Triticum aestivum LOC123093119 – Cupin type-1 domain-containing protein

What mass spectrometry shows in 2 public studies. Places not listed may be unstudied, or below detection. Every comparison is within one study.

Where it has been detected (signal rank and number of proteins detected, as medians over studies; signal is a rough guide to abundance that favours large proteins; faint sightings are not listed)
* wheat flour | rank 140 of 1900 (1 study)
* sourdough (microbial community with Triticum aestivum) | rank 170 of 2500 (1 study)
* sourdough bread (microbial community with Triticum aestivum) | rank 210 of 1800 (1 study)
* yeast bread (Triticum aestivum with Saccharomyces cerevisiae) | rank 380 of 1400 (1 study)

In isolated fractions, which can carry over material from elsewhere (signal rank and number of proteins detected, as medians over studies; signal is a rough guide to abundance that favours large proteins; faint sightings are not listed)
* grain flour, albumin/globulin extract | rank 65 of 530 (1 study)